**Protein content of urine from healthy adult humans (rows 1–293 of 2639)**

Midstream urine was collected from healthy adults who served as controls in a study searching for urinary markers of pulmonary tuberculosis. Cleared urine was analysed by label-free data-independent mass spectrometry. Urine proteins come from plasma that passes the kidney filter and from cells and secretions along the kidney and urinary tract.

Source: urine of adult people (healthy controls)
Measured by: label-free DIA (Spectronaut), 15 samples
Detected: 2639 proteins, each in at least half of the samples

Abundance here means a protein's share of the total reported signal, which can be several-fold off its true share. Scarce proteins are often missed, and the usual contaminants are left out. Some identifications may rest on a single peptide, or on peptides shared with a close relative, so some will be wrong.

Rank	Gene or accession	Protein name	Abundance (%)	Detected in
1	UMOD	Uromodulin	5.3	15/15
2	PTGDS	Prostaglandin-H2 D-isomerase	5.3	15/15
3	ALB	Albumin	5.2	15/15
4	AMBP	Protein AMBP	4.9	15/15
5	KNG1	Kininogen-1	3.4	15/15
6	SPP1	Osteopontin	3.1	15/15
7	APOD	Apolipoprotein D	2.4	15/15
8	SDNK1	Kappa 1 light chain variable region	2.3	15/15
9	Q6GMX0	IgG L chain	2	15/15
10	RNASE2	Non-secretory ribonuclease	1.7	15/15
11	IGL@	IGL@ protein	1.6	15/15
12	YIPF3	Protein YIPF3	1.1	15/15
13	KLK1	Kallikrein-1	0.91	15/15
14	PIK3IP1	Phosphoinositide-3-kinase-interacting protein 1	0.9	15/15
15	HSPG2	Heparan sulfate proteoglycan 2 (Perlecan), isoform CRA_b	0.88	15/15
16	A0A5C2H180	IG c666_light_IGKV3-20_IGKJ2	0.87	15/15
17	ORM1	Alpha-1-acid glycoprotein 1	0.86	15/15
18	A0A5C2G6I4	IGL c2033_light_IGKV3-11_IGKJ4	0.78	15/15
19	MASP2	Mannan-binding lectin serine protease 2	0.73	15/15
20	A0A5C2FYC1	IGL c1166_light_IGKV3-20_IGKJ2	0.71	15/15
21	SULF2	Extracellular sulfatase Sulf-2	0.7	15/15
22	VASN	Vasorin	0.66	15/15
23	UBC	Polyubiquitin-C	0.64	15/15
24	AXL	Tyrosine-protein kinase receptor UFO	0.63	15/15
25	CD44	CD44 antigen	0.58	15/15
26	A0A5C2GKK4	IG c687_light_IGKV2D-28_IGKJ2	0.55	15/15
27	ITIH4	Inter-alpha-trypsin inhibitor heavy chain H4	0.51	15/15
28	CD59	CD59 glycoprotein	0.51	15/15
29	SERPINA1	Alpha-1-antitrypsin	0.51	15/15
30	SHISA5	Protein shisa-5	0.47	15/15
31	SERPING1	Plasma protease C1 inhibitor	0.47	15/15
32	B4DPP8	cDNA FLJ53075, highly similar to Kininogen-1	0.46	15/15
33	A0A5C2FZH6	IGL c1660_light_IGLV1-40_IGLJ2	0.43	15/15
34	A0A5C2G4A0	IGL c4128_light_IGLV1-40_IGLJ2	0.43	15/15
35	SPP1	Secreted phosphoprotein 1 (Osteopontin, bone sialoprotein I, early T-lymphocyte activation 1), isoform CRA_c	0.41	15/15
36	PIGR	Polymeric immunoglobulin receptor	0.41	15/15
37	CHGB	Secretogranin-1	0.38	15/15
38	HEL-214	Epididymis luminal protein 214	0.37	15/15
39	LMAN2	Vesicular integral-membrane protein VIP36	0.36	15/15
40	DKFZp686K18196	Uncharacterized protein DKFZp686K18196	0.36	15/15
41	DKFZp686E23209	IgG heavy chain	0.35	15/15
42	SH3BGRL3	SH3 domain-binding glutamic acid-rich-like protein 3	0.34	15/15
43	FAM20C	Extracellular serine/threonine protein kinase FAM20C	0.34	14/15
44	AHSG	Alpha-2-HS-glycoprotein	0.34	15/15
45	SERPINB6	Serpin B6	0.32	14/15
46	CD14	Monocyte differentiation antigen CD14	0.32	15/15
47	COL1A1	Collagen alpha-1(I) chain	0.32	15/15
48	ORM2	Alpha-1-acid glycoprotein 2	0.31	15/15
49	A0A5C2GPW8	IG c1212_light_IGKV3-20_IGKJ2	0.31	15/15
50	PGA3	Pepsin A-3	0.3	15/15
51	A0A5C2G9N6	IGL c3153_light_IGKV3-20_IGKJ1	0.3	15/15
52	A0A5C2FXQ6	IGL c405_light_IGKV3-11_IGKJ4	0.3	14/15
53	CDH1	Cadherin-1	0.28	15/15
54	IGHM	Immunoglobulin heavy constant mu	0.28	15/15
55	CLU	Clusterin	0.28	15/15
56	PROCR	Endothelial protein C receptor	0.28	15/15
57	CDH13	Cadherin-13	0.28	15/15
58	SLURP2	Secreted Ly-6/uPAR domain-containing protein 2	0.28	15/15
59	EGF	Pro-epidermal growth factor	0.27	15/15
60	A0A5C2G2T3	IGL c3224_light_IGKV3-11_IGKJ4	0.27	15/15
61	GM2A	Ganglioside GM2 activator	0.26	15/15
62	FGA	Fibrinogen alpha chain	0.25	15/15
63	A0A5C2GVX4	IG c1735_light_IGKV3-20_IGKJ2	0.25	15/15
64	AZGP1	Zinc-alpha-2-glycoprotein	0.24	15/15
65	A0A5C2G3Z9	IGL c3902_light_IGLV7-43_IGLJ2	0.24	15/15
66	AMY2A	Pancreatic alpha-amylase	0.23	15/15
67	DNASE1	Deoxyribonuclease-1	0.22	15/15
68	VMO1	Vitelline membrane outer layer protein 1 homolog	0.22	15/15
69	COL6A1	Collagen alpha-1(VI) chain	0.21	15/15
70	PI15	Peptidase inhibitor 15	0.21	15/15
71	A0A5C2G6W8	IGL c3437_light_IGKV3-15_IGKJ1	0.21	15/15
72	A0A5C2GAN1	IGL c3463_light_IGKV6-21_IGKJ4	0.21	11/15
73	CD55	Complement decay-accelerating factor	0.21	15/15
74	NRXN1	Neurexin-1	0.21	15/15
75	IGLL1	Immunoglobulin lambda-like polypeptide 1	0.2	15/15
76	SERPINA5	Plasma serine protease inhibitor	0.2	15/15
77	TTR	Transthyretin	0.2	15/15
78	HPX	Hemopexin	0.19	15/15
79	LAMP2	Lysosome-associated membrane glycoprotein 2	0.19	15/15
80	LGALS3BP	Galectin-3-binding protein	0.19	15/15
81	FN1	Fibronectin	0.19	15/15
82	A0A5C2GKH0	IG c678_light_IGKV4-1_IGKJ1	0.19	15/15
83	GSN	Gelsolin	0.18	15/15
84	A6XND9	Beta-2-microglobulin	0.18	15/15
85	VGF	Neurosecretory protein VGF	0.17	15/15
86	A0A5C2FVB6	IGL c971_light_IGKV3-20_IGKJ4	0.17	15/15
87	INAFM2	Putative transmembrane protein INAFM2	0.17	15/15
88	GAA	Lysosomal alpha-glucosidase	0.17	15/15
89	ACTG1	Actin, cytoplasmic 2	0.17	15/15
90	MUCL1	Mucin-like protein 1	0.16	15/15
91	A0A5C2GHY3	IG c850_light_IGKV3-20_IGKJ4	0.16	15/15
92	A0A6B9UD96	LAIR1	0.16	15/15
93	LAIR1	Leukocyte-associated immunoglobulin-like receptor 1	0.16	15/15
94	HRC	Sarcoplasmic reticulum histidine-rich calcium-binding protein	0.16	15/15
95	CADM4	Cell adhesion molecule 4	0.16	15/15
96	IL18BP	Interleukin-18-binding protein	0.16	15/15
97	QPCT	Glutaminyl-peptide cyclotransferase	0.15	15/15
98	A0A5C2GZU5	IG c1300_light_IGKV1-12_IGKJ1	0.14	15/15
99	CST6	Cystatin-M	0.14	15/15
100	ANPEP	Aminopeptidase N	0.14	15/15
101	HBB	Hemoglobin subunit beta	0.14	15/15
102	ACP3	Prostatic acid phosphatase	0.14	15/15
103	ITGA7	Integrin alpha-7	0.14	15/15
104	A1BG	Alpha-1B-glycoprotein	0.13	15/15
105	CD248	Endosialin	0.13	15/15
106	CST3	Cystatin-C	0.13	15/15
107	DLK1	Protein delta homolog 1	0.13	15/15
108	PGRMC2	Membrane-associated progesterone receptor component 2	0.13	15/15
109	SDC1	Syndecan-1	0.13	15/15
110	HBA1	Hemoglobin subunit alpha	0.13	15/15
111	ART3	Ecto-ADP-ribosyltransferase 3	0.12	15/15
112	A0A5C2G1H9	IGL c2982_light_IGKV4-1_IGKJ1	0.12	15/15
113	S6AWF4	IgG L chain	0.12	13/15
114	A0A5C2G5L7	IGL c3870_light_IGKV1-33_IGKJ3	0.12	15/15
115	SECTM1	Secreted and transmembrane protein 1	0.12	15/15
116	ICOSLG	ICOS ligand	0.12	15/15
117	SOD1	Superoxide dismutase [Cu-Zn]	0.12	15/15
118	CLEC3B	Tetranectin	0.12	15/15
119	TF	Serotransferrin	0.12	15/15
120	S100A8	Protein S100-A8	0.12	15/15
121	SERPINA3	Alpha-1-antichymotrypsin	0.11	15/15
122	A0A7T0PWV2	Immunglobulin kappa chain variable region	0.11	15/15
123	ALG13	N-acetylglucosaminyldiphosphodolichol N-acetylglucosaminyltransferase	0.11	14/15
124	COL1A2	Collagen alpha-2(I) chain	0.11	15/15
125	COL15A1	Collagen alpha-1(XV) chain	0.11	15/15
126	CDH2	Cadherin-2	0.11	15/15
127	A0A5C2GVR7	IG c1407_light_IGLV6-57_IGLJ2	0.1	15/15
128	S100A9	Protein S100-A9	0.1	15/15
129	PGLYRP1	Peptidoglycan recognition protein 1	0.1	15/15
130	HLA-C	HLA class I histocompatibility antigen, C alpha chain	0.1	15/15
131	A0A5C2G943	IGL c560_light_IGKV1-5_IGKJ3	0.1	15/15
132	MEP1A	Meprin A subunit alpha	0.1	15/15
133	A0A5C2G2R4	IGL c2880_light_IGKV3-20_IGKJ1	0.1	15/15
134	BTN2A1/BTN2A2	Butyrophilin subfamily 2 member A1	0.1	15/15
135	REG1A	Lithostathine-1-alpha	0.099	15/15
136	HAVCR2	Hepatitis A virus cellular receptor 2	0.098	15/15
137	MUC1	Mucin-1	0.096	15/15
138	RBP4	Retinol-binding protein 4	0.095	15/15
139	OSCAR	Osteoclast-associated immunoglobulin-like receptor	0.095	15/15
140	ARSA	Arylsulfatase A	0.095	15/15
141	ROBO4	Roundabout homolog 4	0.094	15/15
142	A0A5C2G570	IGL c2717_light_IGKV4-1_IGKJ2	0.093	12/15
143	PRNP	Major prion protein	0.092	15/15
144	C1RL	Complement C1r subcomponent-like protein	0.091	15/15
145	CD27	CD27 antigen	0.088	15/15
146	CREB3L3	Cyclic AMP-responsive element-binding protein 3-like protein 3	0.088	15/15
147	A0A5C2GC23	IGH + IGL c123_light_IGKV3-20_IGKJ4	0.087	15/15
148	DPEP1	Dipeptidase 1	0.087	15/15
149	A0A5C2GQ09	IG c1178_light_IGKV1-6_IGKJ1	0.086	15/15
150	ARHGEF19	Rho guanine nucleotide exchange factor 19	0.086	14/15
151	JCHAIN	Immunoglobulin J chain	0.086	15/15
152	NAGLU	Alpha-N-acetylglucosaminidase	0.086	15/15
153	FAM174A	Membrane protein FAM174A	0.085	15/15
154	Q8NEJ1	Immunoglobulin lambda-1 light chain-like	0.084	15/15
155	PRSS8	Prostasin	0.083	15/15
156	ZG16B	Pancreatic adenocarcinoma up-regulated factor	0.083	15/15
157	A0A5C2FUQ4	IGL c731_light_IGKV3-20_IGKJ3	0.082	13/15
158	A0A5C2GSG6	IG c267_light_IGKV2D-28_IGKJ2	0.082	15/15
159	A0A5C2G7T7	IGL c412_light_IGKV1D-13_IGKJ4	0.081	15/15
160	DKFZp686C15213	Uncharacterized protein DKFZp686C15213	0.08	15/15
161	EFNA1	Ephrin-A1	0.08	15/15
162	A0A5C2G1P8	IGL c263_light_IGKV3-20_IGKJ1	0.08	15/15
163	IGFBP7	Insulin-like growth factor-binding protein 7	0.079	15/15
164	MMRN2	Multimerin-2	0.078	15/15
165	RNASE1	Ribonuclease pancreatic	0.078	15/15
166	DKFZp686C02220	Uncharacterized protein DKFZp686C02220	0.078	15/15
167	EFEMP1	EGF-containing fibulin-like extracellular matrix protein 1	0.077	15/15
168	A0A5C2FZ99	IGL c1570_light_IGKV3-15_IGKJ1	0.077	15/15
169	LYVE1	Lymphatic vessel endothelial hyaluronic acid receptor 1	0.076	15/15
170	GNS	N-acetylglucosamine-6-sulfatase	0.076	15/15
171	A0A5C2GAU0	IGH + IGL c316_light_IGKV2-24_IGKJ1	0.075	13/15
172	APOA1	Apolipoprotein A-I	0.075	15/15
173	A0A5C2FVZ8	IGL c992_light_IGKV1-27_IGKJ3	0.075	15/15
174	A0A384MR25	Epididymis secretory sperm binding protein	0.074	15/15
175	GOLM1	Golgi membrane protein 1	0.073	15/15
176	DLST	Dihydrolipoyllysine-residue succinyltransferase component of 2-oxoglutarate dehydrogenase complex, mitochondrial	0.072	15/15
177	LUM	Lumican	0.072	15/15
178	CEACAM8	Cell adhesion molecule CEACAM8	0.072	15/15
179	GPRC5B	G-protein coupled receptor family C group 5 member B	0.07	15/15
180	GUCA2A	Guanylin	0.069	15/15
181	A0A5C2GM19	IG c228_heavy_IGHV3-48_IGHD1-7_IGHJ3	0.067	15/15
182	A0A5C2GBT2	IGH + IGL c565_light_IGKV1-39_IGKJ2	0.067	15/15
183	AMY2B	Alpha-amylase 2B	0.066	15/15
184	A0A5C2GE41	IG c125_heavy_IGHV3-23_IGHD2-8_IGHJ4	0.066	15/15
185	NCMAP	Noncompact myelin-associated protein	0.065	15/15
186	TPP1	Tripeptidyl-peptidase 1	0.065	15/15
187	A0A5C2GXS3	IG c510_light_IGKV3-11_IGKJ5	0.065	15/15
188	AMY1B/AMY1C/AMY1A	Alpha-amylase 1B	0.065	15/15
189	A0A5C2GRQ9	IG c145_light_IGKV3-15_IGKJ4	0.065	15/15
190	MXRA8	Matrix remodeling-associated protein 8	0.064	15/15
191	TWSG1	Twisted gastrulation protein homolog 1	0.064	15/15
192	MGAM	Maltase-glucoamylase	0.064	15/15
193	HBD1	Beta-defensin-1	0.063	15/15
194	FDCSP	Follicular dendritic cell secreted peptide	0.062	15/15
195	A0A5C2G1Z2	IGL c3291_light_IGKV2D-29_IGKJ2	0.062	15/15
196	LRP2	Low-density lipoprotein receptor-related protein 2	0.062	15/15
197	INAFM1	Putative transmembrane protein INAFM1	0.061	15/15
198	TK2	Thymidine kinase 2, mitochondrial	0.061	14/15
199	IGHG3	Immunoglobulin heavy constant gamma 3	0.061	15/15
200	LAMP1	Lysosome-associated membrane glycoprotein 1	0.061	15/15
201	SERPINA7	Thyroxine-binding globulin	0.06	15/15
202	A0A5C2GRH5	IG c622_light_IGKV2D-29_IGKJ4	0.059	15/15
203	Q6P2J1	Immunoglobulin lambda-1 light chain-like	0.059	15/15
204	A0A5C2GFZ9	IGH + IGL c289_light_IGKV3-15_IGKJ4	0.059	13/15
205	A0A6B9UF09	LAIR1	0.059	15/15
206	WFDC2	WAP four-disulfide core domain protein 2	0.058	15/15
207	SYPL1	Synaptophysin-like protein 1	0.058	15/15
208	ACP2	Lysosomal acid phosphatase	0.058	15/15
209	CSF1	Macrophage colony-stimulating factor 1	0.058	15/15
210	A0A5C2G0S8	IGL c2898_light_IGKV1D-39_IGKJ1	0.058	12/15
211	CD99L2	CD99 antigen-like protein 2	0.057	15/15
212	A0A5C2GPZ7	IG c1074_light_IGKV4-1_IGKJ1	0.057	15/15
213	B7Z5V6	cDNA FLJ57046, highly similar to Lysosomal alpha-glucosidase	0.057	13/15
214	NOTCH3	Neurogenic locus notch homolog protein 3	0.056	15/15
215	A0A5C2FYI0	IGL c1290_light_IGKV1-5_IGKJ1	0.056	15/15
216	FOLR1	Folate receptor alpha	0.056	15/15
217	COMP	Cartilage oligomeric matrix protein	0.055	15/15
218	SERPINA6	Corticosteroid-binding globulin	0.055	15/15
219	RAB21	Ras-related protein Rab-21	0.055	14/15
220	GC	Vitamin D-binding protein	0.055	15/15
221	A0A5C2FU73	IGL c531_light_IGKV4-1_IGKJ1	0.054	15/15
222	ALDOB	Fructose-bisphosphate aldolase B	0.054	15/15
223	TXN	Thioredoxin	0.053	15/15
224	A0A5C2GV70	IG c1217_light_IGKV3-15_IGKJ4	0.053	15/15
225	DPP4	Dipeptidyl peptidase 4	0.052	15/15
226	HEG1	Protein HEG homolog 1	0.052	15/15
227	CD99	CD99 antigen	0.052	15/15
228	TMSB4X	Thymosin beta-4	0.051	15/15
229	PEBP1	Phosphatidylethanolamine-binding protein 1	0.051	15/15
230	TINAG	Tubulointerstitial nephritis antigen	0.05	15/15
231	A0A5C2GGC1	IG c354_heavy_IGHV3-7_IGHD3-3_IGHJ4	0.05	15/15
232	HBD	Hemoglobin subunit delta	0.05	15/15
233	A0A5C2G844	IGL c3937_light_IGKV1D-13_IGKJ4	0.049	15/15
234	COL5A1	Collagen alpha-1(V) chain	0.049	15/15
235	NAPSA	Napsin-A	0.049	15/15
236	ITIL	Inter-alpha-trypsin inhibitor	0.048	15/15
237	ISLR	Immunoglobulin superfamily containing leucine-rich repeat protein	0.048	15/15
238	GPRC5C	G-protein coupled receptor family C group 5 member C	0.048	15/15
239	ENO1	Alpha-enolase	0.047	15/15
240	GGT1	Glutathione hydrolase 1 proenzyme	0.047	15/15
241	AGT	Angiotensinogen	0.047	15/15
242	DPT	Dermatopontin	0.047	15/15
243	CUBN	Cubilin	0.047	15/15
244	GGH	Gamma-glutamyl hydrolase	0.047	15/15
245	CTSD	Cathepsin D	0.046	15/15
246	A0A5C2FTA0	IGL c201_light_IGKV3-20_IGKJ2	0.046	15/15
247	IGSF8	Immunoglobulin superfamily member 8	0.046	15/15
248	A0A5C2GU19	IG c1014_light_IGKV3-15_IGKJ1	0.046	15/15
249	B2R701	cDNA, FLJ93202, Homo sapiens protease inhibitor 16 (PI16), mRNA	0.046	15/15
250	COL3A1	Collagen alpha-1(III) chain	0.046	15/15
251	NUTF2	Nuclear transport factor 2	0.045	15/15
252	FABP5	Fatty acid-binding protein 5	0.045	15/15
253	CADM1	Cell adhesion molecule 1	0.044	15/15
254	COL6A3	Collagen alpha-3(VI) chain	0.044	15/15
255	AGRN	Agrin	0.044	15/15
256	CD300LG	CMRF35-like molecule 9	0.044	15/15
257	B4DZ36	cDNA FLJ58441, highly similar to Attractin	0.044	15/15
258	NGFR	Tumor necrosis factor receptor superfamily member 16	0.043	15/15
259	A0A5C2GBT6	IGH + IGL c612_light_IGKV3-15_IGKJ1	0.043	15/15
260	JSRP1	Junctional sarcoplasmic reticulum protein 1	0.043	15/15
261	ANXA1	Annexin A1	0.043	15/15
262	NPC2	NPC intracellular cholesterol transporter 2	0.042	15/15
263	A0A5C2GRJ1	IG c104_light_IGKV3-15_IGKJ2	0.042	14/15
264	APOA4	Apolipoprotein A-IV	0.042	15/15
265	YME1L1	ATP-dependent zinc metalloprotease YME1L1	0.042	15/15
266	A0A5C2GUL4	IG c1215_light_IGKV3-15_IGKJ2	0.042	15/15
267	A0A5C2GSM2	IG c515_light_IGKV1-9_IGKJ2	0.042	13/15
268	A0A5C2GA41	IGH + IGL c62_light_IGKV2-30_IGKJ1	0.042	15/15
269	MIEN1	Migration and invasion enhancer 1	0.041	15/15
270	COL12A1	Collagen alpha-1(XII) chain	0.041	15/15
271	CALM1/CALM2/CALM3	Calmodulin-1	0.04	15/15
272	CSPG5	Chondroitin sulfate proteoglycan 5	0.04	15/15
273	KLK3	Prostate-specific antigen	0.04	15/15
274	A0A5C2FVR3	IGL c1091_light_IGKV3-20_IGKJ3	0.04	14/15
275	NEGR1	Neuronal growth regulator 1	0.04	15/15
276	HP	Haptoglobin	0.039	15/15
277	A0A5C2GI54	IG c114_light_IGLV6-57_IGLJ3	0.039	14/15
278	ASAH1	Acid ceramidase	0.039	15/15
279	PGLS	6-phosphogluconolactonase	0.039	15/15
280	CSPG4	Chondroitin sulfate proteoglycan 4	0.039	15/15
281	APP	Amyloid-beta precursor protein	0.039	15/15
282	TNXB	Tenascin-X	0.038	15/15
283	LRG1	Leucine-rich alpha-2-glycoprotein	0.038	15/15
284	CD74-Ntrk1	Tyrosine-protein kinase receptor	0.038	15/15
285	PTPRN	Receptor-type tyrosine-protein phosphatase-like N	0.037	15/15
286	FBN1	Fibrillin-1	0.037	15/15
287	LCAT	Phosphatidylcholine-sterol acyltransferase	0.037	15/15
288	A0A5C2FZL1	IGL c697_light_IGKV3-20_IGKJ2	0.037	15/15
289	FCGR3A	Low affinity immunoglobulin gamma Fc region receptor III-A	0.037	15/15
290	A0A5C2G0P9	IGL c2702_light_IGKV3-20_IGKJ1	0.037	15/15
291	MAN1A1	Mannosyl-oligosaccharide 1,2-alpha-mannosidase IA	0.036	15/15
292	FLNA	Filamin-A	0.036	15/15
293	S6BGE0	IgG H chain	0.036	15/15

Uromodulin, which the kidney's thick ascending limb makes, sits at the top alongside prostaglandin D synthase, albumin, AMBP, kininogen and osteopontin, the typical core of the normal urinary proteome. Many immunoglobulin light chains and plasma glycoproteins such as the alpha-1-acid glycoproteins, alpha-1-antitrypsin and inter-alpha-trypsin inhibitor reflect filtered plasma.